Title: Protein content of REEP5-immunoisolated ER membranes from human HEK293T cells (rows 1–182 of 3653)

ER membrane vesicles were affinity-isolated from HEK293T microsomes through a cleavable epitope tag on REEP5, a reticulon-like protein that shapes high-curvature ER tubules. The isolated vesicles were then solubilized in SDS for proteomics.

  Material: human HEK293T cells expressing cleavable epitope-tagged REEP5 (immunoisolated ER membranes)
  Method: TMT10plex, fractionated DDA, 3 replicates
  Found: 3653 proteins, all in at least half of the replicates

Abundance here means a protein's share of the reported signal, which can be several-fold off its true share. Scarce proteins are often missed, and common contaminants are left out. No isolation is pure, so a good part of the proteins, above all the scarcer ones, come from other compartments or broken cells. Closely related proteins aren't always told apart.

HSPA5 (Endoplasmic reticulum chaperone BiP) [P11021]: 32000 ppm, annotated in: endoplasmic reticulum and melanosome; P4HB (Protein disulfide-isomerase) [P07237]: 23000 ppm, annotated in: endoplasmic reticulum and melanosome; CALR (Calreticulin) [P27797]: 22000 ppm, annotated in: endoplasmic reticulum and cytoplasm; HSP90B1 (Endoplasmin) [P14625]: 19000 ppm, annotated in: endoplasmic reticulum and sarcoplasmic reticulum lumen; PDIA3 (Protein disulfide-isomerase A3) [P30101]: 14000 ppm, annotated in: endoplasmic reticulum and melanosome; HSPA8 (Heat shock cognate 71 kDa protein) [P11142]: 11000 ppm, annotated in: cytoplasm and melanosome; CANX (Calnexin) [P27824]: 10000 ppm, annotated in: endoplasmic reticulum and mitochondrion; BCAP31 (B-cell receptor-associated protein 31) [P51572]: 9100 ppm, annotated in: endoplasmic reticulum; PDIA4 (Protein disulfide-isomerase A4) [P13667]: 9100 ppm, annotated in: endoplasmic reticulum and melanosome; HSPA1A (Heat shock 70 kDa protein 1A) [P0DMV8]: 8700 ppm, annotated in: cytoplasm and nucleus; HYOU1 (Hypoxia up-regulated protein 1) [Q9Y4L1]: 8300 ppm, annotated in: endoplasmic reticulum; RPN1 (Dolichyl-diphosphooligosaccharide--protein glycosyltransferase subunit 1) [P04843]: 7600 ppm, annotated in: endoplasmic reticulum and melanosome; HSPA2 (Heat shock-related 70 kDa protein 2) [P54652]: 7600 ppm, annotated in: cytoplasm and cytoskeleton; HSPA1L (Heat shock 70 kDa protein 1-like) [P34931]: 7500 ppm; HSPA6 (Heat shock 70 kDa protein 6) [P17066]: 7400 ppm; CKAP4 (Cytoskeleton-associated protein 4) [Q07065]: 7300 ppm, annotated in: endoplasmic reticulum and cell membrane; COMT (Catechol O-methyltransferase) [P21964]: 7200 ppm, annotated in: cytoplasm and cell membrane; ATP2A2 (Sarcoplasmic/endoplasmic reticulum calcium ATPase 2) [P16615]: 7000 ppm, annotated in: endoplasmic reticulum and sarcoplasmic reticulum membrane; PPIB (Peptidyl-prolyl cis-trans isomerase B) [P23284]: 6600 ppm, annotated in: virion and endoplasmic reticulum; TMX1 (Thioredoxin-related transmembrane protein 1) [Q9H3N1]: 6000 ppm, annotated in: endoplasmic reticulum and mitochondrion; ERLIN1 (Erlin-1) [O75477]: 5500 ppm, annotated in: endoplasmic reticulum; TMED10 (Transmembrane emp24 domain-containing protein 10) [P49755]: 5400 ppm, annotated in: endoplasmic reticulum and Golgi; TXNDC5 (Thioredoxin domain-containing protein 5) [Q8NBS9]: 5400 ppm, annotated in: endoplasmic reticulum; MIA3 (Transport and Golgi organization protein 1 homolog) [Q5JRA6]: 5200 ppm, annotated in: endoplasmic reticulum; EPHX1 (Epoxide hydrolase 1) [P07099]: 5200 ppm, annotated in: microsome membrane and endoplasmic reticulum.
PDIA6 (Protein disulfide-isomerase A6) [Q15084]: 5200 ppm, annotated in: endoplasmic reticulum and cell membrane; DDOST (Dolichyl-diphosphooligosaccharide--protein glycosyltransferase 48 kDa subunit) [P39656]: 5100 ppm, annotated in: endoplasmic reticulum; DPM1 (Dolichol-phosphate mannosyltransferase subunit 1) [O60762]: 4800 ppm, annotated in: endoplasmic reticulum; ERP44 (Endoplasmic reticulum resident protein 44) [Q9BS26]: 4700 ppm, annotated in: endoplasmic reticulum; POR (NADPH--cytochrome P450 reductase) [P16435]: 4600 ppm, annotated in: endoplasmic reticulum; ESYT1 (Extended synaptotagmin-1) [Q9BSJ8]: 4600 ppm, annotated in: endoplasmic reticulum and cell membrane; HSD17B12 (Very-long-chain 3-oxoacyl-CoA reductase) [Q53GQ0]: 4600 ppm, annotated in: endoplasmic reticulum; KTN1 (Kinectin) [Q86UP2]: 4500 ppm, annotated in: endoplasmic reticulum; CCDC47 (PAT complex subunit CCDC47) [Q96A33]: 4500 ppm, annotated in: endoplasmic reticulum and rough endoplasmic reticulum membrane; CYP51A1 (Lanosterol 14-alpha demethylase) [Q16850]: 4300 ppm, annotated in: endoplasmic reticulum and microsome membrane; LRPAP1 (Alpha-2-macroglobulin receptor-associated protein) [P30533]: 4200 ppm, annotated in: rough endoplasmic reticulum lumen and endoplasmic reticulum; CALU (Calumenin) [O43852]: 4000 ppm, annotated in: endoplasmic reticulum and Golgi; SEC62 (Translocation protein SEC62) [Q99442]: 3900 ppm, annotated in: endoplasmic reticulum; SEC63 (Translocation protein SEC63 homolog) [Q9UGP8]: 3800 ppm, annotated in: endoplasmic reticulum; TECR (Very-long-chain enoyl-CoA reductase) [Q9NZ01]: 3600 ppm, annotated in: endoplasmic reticulum; ERLIN2 (Erlin-2) [O94905]: 3600 ppm, annotated in: endoplasmic reticulum; GANAB (Neutral alpha-glucosidase AB) [Q14697]: 3600 ppm, annotated in: endoplasmic reticulum and Golgi; ZMPSTE24 (CAAX prenyl protease 1 homolog) [O75844]: 3500 ppm, annotated in: endoplasmic reticulum and nucleus; PRDX4 (Peroxiredoxin-4) [Q13162]: 3500 ppm, annotated in: cytoplasm and endoplasmic reticulum; STT3A (Dolichyl-diphosphooligosaccharide--protein glycosyltransferase subunit STT3A) [P46977]: 3400 ppm, annotated in: endoplasmic reticulum; SRPRB (Signal recognition particle receptor subunit beta) [Q9Y5M8]: 3300 ppm, annotated in: endoplasmic reticulum; RAB7A (Ras-related protein Rab-7a) [P51149]: 3100 ppm, annotated in: cytoplasmic vesicle and phagosome membrane; SACM1L (Phosphatidylinositol-3-phosphatase SAC1) [Q9NTJ5]: 3100 ppm, annotated in: endoplasmic reticulum and Golgi; RPN2 (Dolichyl-diphosphooligosaccharide--protein glycosyltransferase subunit 2) [P04844]: 3100 ppm, annotated in: endoplasmic reticulum; LMAN1 (Protein ERGIC-53) [P49257]: 2900 ppm, annotated in: endoplasmic reticulum and Golgi.
NBAS (NBAS subunit of NRZ tethering complex) [A2RRP1]: 2900 ppm, annotated in: cytoplasm and endoplasmic reticulum; SPCS2 (Signal peptidase complex subunit 2) [Q15005]: 2900 ppm, annotated in: endoplasmic reticulum; PRKCSH (Glucosidase 2 subunit beta) [P14314]: 2800 ppm, annotated in: endoplasmic reticulum; UGGT1 (UDP-glucose:glycoprotein glucosyltransferase 1) [Q9NYU2]: 2600 ppm, annotated in: endoplasmic reticulum; ATL2 (Atlastin-2) [Q8NHH9]: 2600 ppm, annotated in: endoplasmic reticulum; ALDH3A2 (Aldehyde dehydrogenase family 3 member A2) [P51648]: 2600 ppm, annotated in: microsome membrane and endoplasmic reticulum; PTPN1 (Tyrosine-protein phosphatase non-receptor type 1) [P18031]: 2600 ppm, annotated in: endoplasmic reticulum; EMD (Emerin) [P50402]: 2500 ppm, annotated in: nucleus; RAB10 (Ras-related protein Rab-10) [P61026]: 2500 ppm, annotated in: cytoplasmic vesicle membrane and Golgi; STX18 (Syntaxin-18) [Q9P2W9]: 2400 ppm, annotated in: endoplasmic reticulum and Golgi; VAPB (Vesicle-associated membrane protein-associated protein B/C) [O95292]: 2400 ppm, annotated in: endoplasmic reticulum; TMEM43 (Transmembrane protein 43) [Q9BTV4]: 2400 ppm, annotated in: endoplasmic reticulum and nucleus; EMC1 (ER membrane protein complex subunit 1) [Q8N766]: 2300 ppm, annotated in: endoplasmic reticulum; LBR (Delta(14)-sterol reductase LBR) [Q14739]: 2300 ppm, annotated in: nucleus and endoplasmic reticulum; P4HA1 (Prolyl 4-hydroxylase subunit alpha-1) [P13674]: 2300 ppm, annotated in: endoplasmic reticulum; RPS3A (Small ribosomal subunit protein eS1) [P61247]: 2300 ppm, annotated in: cytoplasm and nucleus; APMAP (Adipocyte plasma membrane-associated protein) [Q9HDC9]: 2200 ppm, annotated in: membrane; RDH11 (Retinol dehydrogenase 11) [Q8TC12]: 2200 ppm, annotated in: endoplasmic reticulum; RCN1 (Reticulocalbin-1) [Q15293]: 2200 ppm, annotated in: endoplasmic reticulum; MYDGF (Myeloid-derived growth factor) [Q969H8]: 2200 ppm, annotated in: secreted and endoplasmic reticulum; STIM1 (Stromal interaction molecule 1) [Q13586]: 2100 ppm, annotated in: cell membrane and endoplasmic reticulum; KRT8 (Keratin, type II cytoskeletal 8) [P05787]: 2100 ppm, annotated in: cytoplasm and nucleus; SPTLC1 (Serine palmitoyltransferase 1) [O15269]: 2100 ppm, annotated in: endoplasmic reticulum; CLCC1 (Chloride channel CLIC-like protein 1) [Q96S66]: 2100 ppm, annotated in: endoplasmic reticulum; SLC27A4 (Long-chain fatty acid transport protein 4) [Q6P1M0]: 2000 ppm, annotated in: endoplasmic reticulum.
ACSL3 (Fatty acid CoA ligase Acsl3) [O95573]: 2000 ppm, annotated in: mitochondrion and peroxisome; CISD2 (CDGSH iron-sulfur domain-containing protein 2) [Q8N5K1]: 2000 ppm, annotated in: endoplasmic reticulum and mitochondrion; DNAJB11 (DnaJ homolog subfamily B member 11) [Q9UBS4]: 2000 ppm, annotated in: endoplasmic reticulum; LRRC59 (Leucine-rich repeat-containing protein 59) [Q96AG4]: 2000 ppm, annotated in: microsome membrane and endoplasmic reticulum; MTDH (Protein LYRIC) [Q86UE4]: 2000 ppm, annotated in: endoplasmic reticulum and nucleus; SRPRA (Signal recognition particle receptor subunit alpha) [P08240]: 2000 ppm, annotated in: endoplasmic reticulum; ERP29 (Endoplasmic reticulum resident protein 29) [P30040]: 2000 ppm, annotated in: endoplasmic reticulum and melanosome; ATL3 (Atlastin-3) [Q6DD88]: 1900 ppm, annotated in: endoplasmic reticulum; SERPINH1 (Serpin H1) [P50454]: 1900 ppm, annotated in: endoplasmic reticulum; ITPR2 (Inositol 1,4,5-trisphosphate-gated calcium channel ITPR2) [Q14571]: 1800 ppm, annotated in: endoplasmic reticulum and cytoplasmic vesicle; MIA2 (Melanoma inhibitory activity protein 2) [Q96PC5]: 1800 ppm, annotated in: endoplasmic reticulum; LMNB1 (Lamin-B1) [P20700]: 1800 ppm, annotated in: nucleus; SGPL1 (Sphingosine-1-phosphate lyase 1) [O95470]: 1800 ppm, annotated in: endoplasmic reticulum; HM13 (Signal peptide peptidase) [Q8TCT9]: 1800 ppm, annotated in: endoplasmic reticulum and membrane; MAGT1 (Dolichyl-diphosphooligosaccharide--protein glycosyltransferase subunit MAGT1) [Q9H0U3]: 1800 ppm, annotated in: cell membrane and endoplasmic reticulum; FAF2 (FAS-associated factor 2) [Q96CS3]: 1800 ppm, annotated in: cytoplasm and lipid droplet; ERO1A (ERO1-like protein alpha) [Q96HE7]: 1700 ppm, annotated in: endoplasmic reticulum and Golgi; DNAJC3 (DnaJ homolog subfamily C member 3) [Q13217]: 1700 ppm, annotated in: endoplasmic reticulum; IGF2R (Cation-independent mannose-6-phosphate receptor) [P11717]: 1600 ppm, annotated in: Golgi and endosome membrane; UFL1 (E3 UFM1-protein ligase 1) [O94874]: 1600 ppm, annotated in: endoplasmic reticulum and cytoplasm; SLMAP (Sarcolemmal membrane-associated protein) [Q14BN4]: 1600 ppm, annotated in: cell membrane and sarcolemma; VAPA (Vesicle-associated membrane protein-associated protein A) [Q9P0L0]: 1600 ppm, annotated in: endoplasmic reticulum and cell membrane; HACD3 (Very-long-chain (3R)-3-hydroxyacyl-CoA dehydratase 3) [Q9P035]: 1600 ppm, annotated in: endoplasmic reticulum; DNAJB12 (DnaJ homolog subfamily B member 12) [Q9NXW2]: 1600 ppm, annotated in: endoplasmic reticulum and nucleus; EMC2 (ER membrane protein complex subunit 2) [Q15006]: 1600 ppm, annotated in: endoplasmic reticulum.
RPL24 (Large ribosomal subunit protein eL24) [P83731]: 1600 ppm, annotated in: cytoplasm; HMOX2 (Heme oxygenase 2) [P30519]: 1500 ppm, annotated in: microsome membrane and endoplasmic reticulum; LNPK (Endoplasmic reticulum junction formation protein lunapark) [Q9C0E8]: 1500 ppm, annotated in: endoplasmic reticulum; NOMO3 (BOS complex subunit NOMO3) [P69849]: 1500 ppm, annotated in: endoplasmic reticulum; RAB2A (Ras-related protein Rab-2A) [P61019]: 1500 ppm, annotated in: endoplasmic reticulum and melanosome; PRDX1 (Peroxiredoxin-1) [Q06830]: 1500 ppm, annotated in: cytoplasm and melanosome; RTN4 (Reticulon-4) [Q9NQC3]: 1400 ppm, annotated in: endoplasmic reticulum and cell membrane; LMAN2 (Vesicular integral-membrane protein VIP36) [Q12907]: 1400 ppm, annotated in: endoplasmic reticulum and Golgi; TOR1AIP2 (Torsin-1A-interacting protein 2) [Q8NFQ8]: 1400 ppm, annotated in: endoplasmic reticulum and nucleus; VCP (Transitional endoplasmic reticulum ATPase) [P55072]: 1400 ppm, annotated in: cytoplasm and cytosol; TMEM109 (Voltage-gated monoatomic cation channel TMEM109) [Q9BVC6]: 1400 ppm, annotated in: nucleus and endoplasmic reticulum; PIGT (GPI-anchor transamidase component PIGT) [Q969N2]: 1400 ppm, annotated in: endoplasmic reticulum; DHCR24 (Delta(24)-sterol reductase) [Q15392]: 1400 ppm, annotated in: endoplasmic reticulum and Golgi; BSG (Basigin) [P35613]: 1400 ppm, annotated in: melanosome and cell membrane; NCLN (BOS complex subunit NCLN) [Q969V3]: 1400 ppm, annotated in: endoplasmic reticulum; ATP13A1 (Endoplasmic reticulum transmembrane helix translocase) [Q9HD20]: 1400 ppm, annotated in: endoplasmic reticulum; NOMO1 (BOS complex subunit NOMO1) [Q15155]: 1400 ppm, annotated in: endoplasmic reticulum; NSDHL (Sterol-4-alpha-carboxylate 3-dehydrogenase, decarboxylating) [Q15738]: 1300 ppm, annotated in: endoplasmic reticulum and lipid droplet; SPCS3 (Signal peptidase complex subunit 3) [P61009]: 1300 ppm, annotated in: endoplasmic reticulum; HSD17B4 (Peroxisomal multifunctional enzyme type 2) [P51659]: 1300 ppm, annotated in: peroxisome; ATP1A1 (Sodium/potassium-transporting ATPase subunit alpha-1) [P05023]: 1300 ppm, annotated in: cell membrane and basolateral cell membrane; RAB6A (Ras-related protein Rab-6A) [P20340]: 1300 ppm, annotated in: Golgi and cytoplasmic vesicle; ELMOD2 (ELMO domain-containing protein 2) [Q8IZ81]: 1300 ppm; CHP1 (Calcineurin B homologous protein 1) [Q99653]: 1300 ppm, annotated in: nucleus and cytoplasm; ARL6IP5 (PRA1 family protein 3) [O75915]: 1300 ppm, annotated in: endoplasmic reticulum and cell membrane.
RAB1A (Ras-related protein Rab-1A) [P62820]: 1200 ppm, annotated in: Golgi and endoplasmic reticulum; TBL2 (Transducin beta-like protein 2) [Q9Y4P3]: 1200 ppm; STT3B (Dolichyl-diphosphooligosaccharide--protein glycosyltransferase subunit STT3B) [Q8TCJ2]: 1200 ppm, annotated in: endoplasmic reticulum; LAMC1 (Laminin subunit gamma-1) [P11047]: 1200 ppm, annotated in: secreted and extracellular space; TMEM33 (Transmembrane protein 33) [P57088]: 1200 ppm, annotated in: endoplasmic reticulum and melanosome; ODR4 (Protein odr-4 homolog) [Q5SWX8]: 1200 ppm, annotated in: membrane; SPTLC2 (Serine palmitoyltransferase 2) [O15270]: 1200 ppm, annotated in: endoplasmic reticulum; CYB5A (Cytochrome b5) [P00167]: 1200 ppm, annotated in: endoplasmic reticulum and microsome membrane; BNIP1 (Vesicle transport protein SEC20) [Q12981]: 1100 ppm, annotated in: endoplasmic reticulum and mitochondrion; AUP1 (Lipid droplet-regulating VLDL assembly factor AUP1) [Q9Y679]: 1100 ppm, annotated in: endoplasmic reticulum and lipid droplet; PRXL2A (Peroxiredoxin-like 2A) [Q9BRX8]: 1100 ppm, annotated in: cytoplasm and secreted; DNAJC10 (DnaJ homolog subfamily C member 10) [Q8IXB1]: 1100 ppm, annotated in: endoplasmic reticulum; AAAS (Aladin) [Q9NRG9]: 1100 ppm, annotated in: nucleus and nuclear pore complex; MYO18A (Unconventional myosin-XVIIIa) [Q92614]: 1100 ppm, annotated in: Golgi and cytoplasm; RAB1B (Ras-related protein Rab-1B) [Q9H0U4]: 1100 ppm, annotated in: cytoplasm and membrane; SEC22B (Vesicle-trafficking protein SEC22b) [O75396]: 1100 ppm, annotated in: endoplasmic reticulum and Golgi; RARS1 (Arginine--tRNA ligase, cytoplasmic) [P54136]: 1100 ppm, annotated in: cytoplasm and cytosol; IKBIP (Inhibitor of nuclear factor kappa-B kinase-interacting protein) [Q70UQ0]: 1100 ppm, annotated in: endoplasmic reticulum; ESYT2 (Extended synaptotagmin-2) [A0FGR8]: 1000 ppm, annotated in: cell membrane and endoplasmic reticulum; NSF (Vesicle-fusing ATPase) [P46459]: 1000 ppm, annotated in: cytoplasm; TMED9 (Transmembrane emp24 domain-containing protein 9) [Q9BVK6]: 1000 ppm, annotated in: endoplasmic reticulum and Golgi; LMNB2 (Lamin-B2) [Q03252]: 1000 ppm, annotated in: nucleus; NDC1 (Nucleoporin NDC1) [Q9BTX1]: 1000 ppm, annotated in: nucleus and nuclear pore complex; PBXIP1 (Pre-B-cell leukemia transcription factor-interacting protein 1) [Q96AQ6]: 1000 ppm, annotated in: cytoplasm and cytoskeleton; ARL6IP1 (ADP-ribosylation factor-like protein 6-interacting protein 1) [Q15041]: 980 ppm, annotated in: endomembrane system and endoplasmic reticulum.
RAB14 (Ras-related protein Rab-14) [P61106]: 980 ppm, annotated in: recycling endosome and early endosome membrane; PGRMC1 (Membrane-associated progesterone receptor component 1) [O00264]: 980 ppm, annotated in: microsome membrane and smooth endoplasmic reticulum membrane; SEL1L (Protein sel-1 homolog 1) [Q9UBV2]: 980 ppm, annotated in: endoplasmic reticulum; ASPH (Aspartyl/asparaginyl beta-hydroxylase) [Q12797]: 940 ppm, annotated in: endoplasmic reticulum and sarcoplasmic reticulum membrane; MOGS (Mannosyl-oligosaccharide glucosidase) [Q13724]: 940 ppm, annotated in: endoplasmic reticulum; RAB2B (Ras-related protein Rab-2B) [Q8WUD1]: 940 ppm, annotated in: cell membrane and endoplasmic reticulum; BZW2 (eIF5-mimic protein 1) [Q9Y6E2]: 940 ppm, annotated in: cytoplasm; PTK7 (Inactive tyrosine-protein kinase 7) [Q13308]: 940 ppm, annotated in: membrane and cell junction; CYB5R3 (NADH-cytochrome b5 reductase 3) [P00387]: 930 ppm, annotated in: endoplasmic reticulum and mitochondrion; SCFD1 (Sec1 family domain-containing protein 1) [Q8WVM8]: 920 ppm, annotated in: cytoplasm and endoplasmic reticulum; ITGB1 (Integrin beta-1) [P05556]: 900 ppm, annotated in: cell membrane and cell projection; TMUB1 (Transmembrane and ubiquitin-like domain-containing protein 1) [Q9BVT8]: 900 ppm, annotated in: membrane and postsynaptic cell membrane; SIGMAR1 (Sigma non-opioid intracellular receptor 1) [Q99720]: 900 ppm, annotated in: nucleus and cytoplasmic vesicle; TFRC (Transferrin receptor protein 1) [P02786]: 890 ppm, annotated in: cell membrane and melanosome; POGLUT2 (Protein O-glucosyltransferase 2) [Q6UW63]: 890 ppm, annotated in: endoplasmic reticulum; GPAT4 (Glycerol-3-phosphate acyltransferase 4) [Q86UL3]: 870 ppm, annotated in: endoplasmic reticulum; COLGALT1 (Procollagen galactosyltransferase 1) [Q8NBJ5]: 870 ppm, annotated in: endoplasmic reticulum; ZW10 (Centromere/kinetochore protein zw10 homolog) [O43264]: 860 ppm, annotated in: cytoplasm and endoplasmic reticulum; PCYOX1 (Prenylcysteine oxidase 1) [Q9UHG3]: 860 ppm, annotated in: lysosome; FKBP10 (Peptidyl-prolyl cis-trans isomerase FKBP10) [Q96AY3]: 860 ppm, annotated in: endoplasmic reticulum; RAB5A (Ras-related protein Rab-5A) [P20339]: 860 ppm, annotated in: cell membrane and early endosome membrane; RAB6B (Ras-related protein Rab-6B) [Q9NRW1]: 850 ppm, annotated in: Golgi and endoplasmic reticulum; HERC2 (E3 ubiquitin-protein ligase HERC2) [O95714]: 840 ppm, annotated in: cytoplasm and cytoskeleton; TMX3 (Protein disulfide-isomerase TMX3) [Q96JJ7]: 830 ppm, annotated in: endoplasmic reticulum; ABHD6 (Monoacylglycerol lipase ABHD6) [Q9BV23]: 830 ppm, annotated in: late endosome membrane and lysosome.
CRTAP (Cartilage-associated protein) [O75718]: 820 ppm, annotated in: secreted and extracellular space; YIPF5 (Protein YIPF5) [Q969M3]: 820 ppm, annotated in: endoplasmic reticulum and Golgi; NUP210 (Nuclear pore membrane glycoprotein 210) [Q8TEM1]: 810 ppm, annotated in: nucleus and nuclear pore complex; POGLUT3 (Protein O-glucosyltransferase 3) [Q7Z4H8]: 810 ppm, annotated in: endoplasmic reticulum; RAB5C (Ras-related protein Rab-5C) [P51148]: 810 ppm, annotated in: cell membrane and early endosome membrane; DOCK7 (Dedicator of cytokinesis protein 7) [Q96N67]: 800 ppm, annotated in: cell projection and axon; P4HA2 (Prolyl 4-hydroxylase subunit alpha-2) [O15460]: 800 ppm, annotated in: endoplasmic reticulum.

ER chaperones and oxidoreductases (BiP, PDI, calreticulin, endoplasmin) lead, with the tagged REEP5 itself just behind them, followed by PDIA3, calnexin and ER membrane machinery such as oligosaccharyltransferase subunits, SEC62/SEC63, BCAP31 and lipid-synthesis enzymes (CYP51A1, HSD17B12, TECR). Cytosolic HSP70 family members remain among the abundant proteins.